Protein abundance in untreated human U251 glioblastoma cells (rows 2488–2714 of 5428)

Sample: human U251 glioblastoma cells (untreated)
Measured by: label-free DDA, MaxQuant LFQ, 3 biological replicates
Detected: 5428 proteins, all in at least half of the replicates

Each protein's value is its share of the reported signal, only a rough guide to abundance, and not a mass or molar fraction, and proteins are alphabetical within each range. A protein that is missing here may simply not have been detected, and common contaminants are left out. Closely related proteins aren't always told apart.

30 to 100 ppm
AAGAB (Alpha- and gamma-adaptin-binding protein p34)
ABCC1 (Multidrug resistance-associated protein 1)
ABI3BP (Target of Nesh-SH3)
ACAP2 (Arf-GAP with coiled-coil, ANK repeat and PH domain-containing protein 2)
ACP2 (Lysosomal acid phosphatase)
AGFG1 (Arf-GAP domain and FG repeat-containing protein 1)
AIDA (Axin interactor, dorsalization-associated protein)
AK6 (Adenylate kinase isoenzyme 6)
AKAP13 (A-kinase anchor protein 13)
AKT1 (RAC-alpha serine/threonine-protein kinase)
ALDH1B1 (Aldehyde dehydrogenase X, mitochondrial)
ALKBH5 (RNA demethylase ALKBH5)
ANKLE2 (Ankyrin repeat and LEM domain-containing protein 2)
ANKRD28 (Serine/threonine-protein phosphatase 6 regulatory ankyrin repeat subunit A)
ARHGEF10 (Rho guanine nucleotide exchange factor 10)
ASAP1 (Arf-GAP with SH3 domain, ANK repeat and PH domain-containing protein 1)
ATG16L1 (Autophagy-related protein 16-1)
ATG5 (Autophagy protein 5)
ATG7 (Ubiquitin-like modifier-activating enzyme ATG7)
ATP6AP1 (V-type proton ATPase subunit S1)
ATP6V0A1 (V-type proton ATPase 116 kDa subunit a 1)
BCAP29 (B-cell receptor-associated protein 29)
BCAR1 (Breast cancer anti-estrogen resistance protein 1)
BID (BH3-interacting domain death agonist)
BRAT1 (Integrator complex assembly factor BRAT1)
BRK1 (Protein BRICK1)
BYSL (Bystin)
CASP3 (Caspase-3)
CCDC22 (Coiled-coil domain-containing protein 22)
CCDC43 (Coiled-coil domain-containing protein 43)
CCDC88A (Girdin)
CCZ1B/CCZ1 (Vacuolar fusion protein CCZ1 homolog B)
CEP131 (Centrosomal protein of 131 kDa)
CHMP4A (Charged multivesicular body protein 4A)
CIAO2B (Cytosolic iron-sulfur assembly component 2B)
CLNS1A (Methylosome subunit pICln)
CLPTM1L (Lipid scramblase CLPTM1L)
COA3 (Cytochrome c oxidase assembly factor 3 homolog, mitochondrial)
COG2 (Conserved oligomeric Golgi complex subunit 2)
CRLF3 (Cytokine receptor-like factor 3)
CSTF2 (Cleavage stimulation factor subunit 2)
CSTF2T (Cleavage stimulation factor subunit 2 tau variant)
CUL4A (Cullin-4A)
DCP1A (mRNA-decapping enzyme 1A)
DCUN1D1 (DCN1-like protein 1)
DDR1 (Epithelial discoidin domain-containing receptor 1)
DDX27 (Probable ATP-dependent RNA helicase DDX27)
DERA (Deoxyribose-phosphate aldolase)
DERL1 (Derlin-1)
DHODH (Dihydroorotate dehydrogenase (quinone), mitochondrial)
DHRS3 (Short-chain dehydrogenase/reductase 3)
DIS3L2 (DIS3-like exonuclease 2)
DMXL2 (DmX-like protein 2)
DNAJB6 (DnaJ homolog subfamily B member 6)
DNAJC11 (DnaJ homolog subfamily C member 11)
DNAJC5 (DnaJ homolog subfamily C member 5)
DTD1 (D-aminoacyl-tRNA deacylase 1)
DYNLT3 (Dynein light chain Tctex-type 3)
EDIL3 (EGF-like repeat and discoidin I-like domain-containing protein 3)
EMC7 (Endoplasmic reticulum membrane protein complex subunit 7)
EMP3 (Epithelial membrane protein 3)
ERCC2 (General transcription and DNA repair factor IIH helicase subunit XPD)
EXOSC2 (Exosome complex component RRP4)
EXOSC4 (Exosome complex component RRP41)
FDXR (NADPH:adrenodoxin oxidoreductase, mitochondrial)
FNDC3B (Fibronectin type III domain-containing protein 3B)
FNTA (Protein farnesyltransferase/geranylgeranyltransferase type-1 subunit alpha)
GABPA (GA-binding protein alpha chain)
GAP43 (Neuromodulin)
GET4 (Golgi to ER traffic protein 4 homolog)
GNE (Bifunctional UDP-N-acetylglucosamine 2-epimerase/N-acetylmannosamine kinase)
GNL3 (Guanine nucleotide-binding protein-like 3)
GOLM2 (Protein GOLM2)
HEBP1 (Heme-binding protein 1)
HECTD3 (E3 ubiquitin-protein ligase HECTD3)
HIBCH (3-hydroxyisobutyryl-CoA hydrolase, mitochondrial)
HIGD1A (HIG1 domain family member 1A, mitochondrial)
HIP1 (Huntingtin-interacting protein 1)
HMGCL (Hydroxymethylglutaryl-CoA lyase, mitochondrial)
HMGCS1 (Hydroxymethylglutaryl-CoA synthase, cytoplasmic)
HMOX1 (Heme oxygenase 1)
IGSF8 (Immunoglobulin superfamily member 8)
INTS3 (Integrator complex subunit 3)
IRAK1 (Interleukin-1 receptor-associated kinase 1)
IREB2 (Iron-responsive element-binding protein 2)
ITCH (E3 ubiquitin-protein ligase Itchy homolog)
JPT2 (Jupiter microtubule associated homolog 2)
KDSR (3-ketodihydrosphingosine reductase)
KIAA2013 (Uncharacterized protein KIAA2013)
KIF13B (Kinesin-like protein KIF13B)
KIF1B (Kinesin-like protein KIF1B)
KNTC1 (Kinetochore-associated protein 1)
KRR1 (KRR1 small subunit processome component homolog)
LARS2 (Leucine--tRNA ligase, mitochondrial)
LBR (Delta(14)-sterol reductase LBR)
LDOC1 (Protein LDOC1)
LMAN2L (VIP36-like protein)
LNPK (Endoplasmic reticulum junction formation protein lunapark)
LPCAT2 (Lysophosphatidylcholine acyltransferase 2)
LRRC8A (Volume-regulated anion channel subunit LRRC8A)
LSG1 (Large subunit GTPase 1 homolog)
LSM12 (Protein LSM12)
LSM14B (Protein LSM14 homolog B)
MAN1A1 (Mannosyl-oligosaccharide 1,2-alpha-mannosidase IA)
MCAM (Cell surface glycoprotein MUC18)
MECP2 (Methyl-CpG-binding protein 2)
MED23 (Mediator of RNA polymerase II transcription subunit 23)
MEX3D (RNA-binding protein MEX3D)
MIEN1 (Migration and invasion enhancer 1)
MRPL10 (Large ribosomal subunit protein uL10m)
MRPL11 (Large ribosomal subunit protein uL11m)
MRPL17 (Large ribosomal subunit protein bL17m)
MRPL42 (Large ribosomal subunit protein mL42)
MRPL46 (Large ribosomal subunit protein mL46)
MRPL47 (Large ribosomal subunit protein uL29m)
MRPL49 (Large ribosomal subunit protein mL49)
MRPS2 (Small ribosomal subunit protein uS2m)
MRPS25 (Small ribosomal subunit protein mS25)
MRPS9 (Small ribosomal subunit protein uS9m)
MT-CO1 (Cytochrome c oxidase subunit 1)
MTCH1 (Mitochondrial carrier homolog 1)
MTMR1 (Phosphatidylinositol-3-phosphate phosphatase MTMR1)
NAT10 (RNA cytidine acetyltransferase)
NDUFB4 (NADH dehydrogenase [ubiquinone] 1 beta subcomplex subunit 4)
NDUFS4 (NADH dehydrogenase [ubiquinone] iron-sulfur protein 4, mitochondrial)
NDUFS8 (NADH dehydrogenase [ubiquinone] iron-sulfur protein 8, mitochondrial)
NDUFV3 (NADH dehydrogenase [ubiquinone] flavoprotein 3, mitochondrial)
NECAP2 (Adaptin ear-binding coat-associated protein 2)
NECTIN2 (Nectin-2)
NEFL (Neurofilament light polypeptide)
NEK9 (Serine/threonine-protein kinase Nek9)
NELFB (Negative elongation factor B)
NFU1 (NFU1 iron-sulfur cluster scaffold homolog, mitochondrial)
NOA1 (Nitric oxide-associated protein 1)
NOL11 (Nucleolar protein 11)
NOTCH2 (Neurogenic locus notch homolog protein 2)
NT5C (5'(3')-deoxyribonucleotidase, cytosolic type)
NUDT2 (Bis(5'-nucleosyl)-tetraphosphatase [asymmetrical])
NUDT9 (ADP-ribose pyrophosphatase, mitochondrial)
NUF2 (Kinetochore protein Nuf2)
OCRL (Inositol polyphosphate 5-phosphatase OCRL)
OSTF1 (Osteoclast-stimulating factor 1)
PAAF1 (Proteasomal ATPase-associated factor 1)
PAK4 (Serine/threonine-protein kinase PAK 4)
PCM1 (Pericentriolar material 1 protein)
PEX14 (Peroxisomal membrane protein PEX14)
PITHD1 (PITH domain-containing protein 1)
PKN1 (Serine/threonine-protein kinase N1)
PLA2G15 (Lysosomal phospholipase A and acyltransferase)
PNKP (Bifunctional polynucleotide phosphatase/kinase)
PODXL (Podocalyxin)
POGLUT3 (Protein O-glucosyltransferase 3)
POLD2 (DNA polymerase delta subunit 2)
POLR2E (DNA-directed RNA polymerases I, II, and III subunit RPABC1)
PPFIA1 (Liprin-alpha-1)
PPIE (Peptidyl-prolyl cis-trans isomerase E)
PPIG (Peptidyl-prolyl cis-trans isomerase G)
PPM1F (Protein phosphatase 1F)
PPP1R10 (Serine/threonine-protein phosphatase 1 regulatory subunit 10)
PPP3CB (Serine/threonine-protein phosphatase 2B catalytic subunit beta isoform)
PPP3R1 (Calcineurin subunit B type 1)
PREB (Guanine nucleotide-exchange factor SEC12)
PSD3 (PH and SEC7 domain-containing protein 3)
RAB12 (Ras-related protein Rab-12)
RAB23 (Ras-related protein Rab-23)
RAB34 (Ras-related protein Rab-34)
RAB35 (Ras-related protein Rab-35)
RAB9A (Ras-related protein Rab-9A)
RABL6 (Rab-like protein 6)
RACGAP1 (Rac GTPase-activating protein 1)
RAP2C (Ras-related protein Rap-2c)
RASAL2 (Ras GTPase-activating protein nGAP)
RB1 (Retinoblastoma-associated protein)
RBM17 (Splicing factor 45)
RECQL5 (ATP-dependent DNA helicase Q5)
RMC1 (Regulator of MON1-CCZ1 complex)
RNF114 (E3 ubiquitin-protein ligase RNF114)
RRAS2 (Ras-related protein R-Ras2)
RRS1 (Ribosome biogenesis regulatory protein homolog)
S100B (Protein S100-B)
SAFB2 (Scaffold attachment factor B2)
SAR1B (Small COPII coat GTPase SAR1B)
SCAMP4 (Secretory carrier-associated membrane protein 4)
SCD (Stearoyl-CoA desaturase)
SCRN3 (Secernin-3)
SEC11A (Signal peptidase complex catalytic subunit SEC11A)
SEC14L2 (SEC14-like protein 2)
SEL1L (Protein sel-1 homolog 1)
SHPK (Sedoheptulokinase)
SIN3A (Paired amphipathic helix protein Sin3a)
STIM1 (Stromal interaction molecule 1)
STK4 (Serine/threonine-protein kinase 4)
STRBP (Spermatid perinuclear RNA-binding protein)
STRN4 (Striatin-4)
STXBP3 (Syntaxin-binding protein 3)
TAB2 (TGF-beta-activated kinase 1 and MAP3K7-binding protein 2)
TAP2 (Antigen peptide transporter 2)
TBC1D13 (TBC1 domain family member 13)
TBK1 (Serine/threonine-protein kinase TBK1)
TCF25 (Ribosome quality control complex subunit TCF25)
TENM2 (Teneurin-2)
THOC1 (THO complex subunit 1)
THUMPD3 (tRNA (guanine(6)-N(2))-methyltransferase THUMP3)
TLE3 (Transducin-like enhancer protein 3)
TM9SF4 (Transmembrane 9 superfamily member 4)
TMCO1 (Calcium load-activated calcium channel)
TMEM63A (Mechanosensitive cation channel TMEM63A)
TMEM70 (Transmembrane protein 70, mitochondrial)
TOMM20 (Mitochondrial import receptor subunit TOM20 homolog)
TOMM7 (Mitochondrial import receptor subunit TOM7 homolog)
TOR1B (Torsin-1B)
TPX2 (Targeting protein for Xklp2)
TRAM1 (Translocating chain-associated membrane protein 1)
TRIP4 (Activating signal cointegrator 1)
TSFM (Elongation factor Ts, mitochondrial)
TXN2 (Thioredoxin, mitochondrial)
UBE2C (Ubiquitin-conjugating enzyme E2 C)
UBE2S (Ubiquitin-conjugating enzyme E2 S)
UBE3A (Ubiquitin-protein ligase E3A)
VPS28 (Vacuolar protein sorting-associated protein 28 homolog)
VPS53 (Vacuolar protein sorting-associated protein 53 homolog)
WDFY1 (WD repeat and FYVE domain-containing protein 1)
WDHD1 (WD repeat and HMG-box DNA-binding protein 1)
XRCC1 (DNA repair protein XRCC1)
YME1L1 (ATP-dependent zinc metalloprotease YME1L1)
YTHDC2 (3'-5' RNA helicase YTHDC2)
ZC3H14 (Zinc finger CCCH domain-containing protein 14)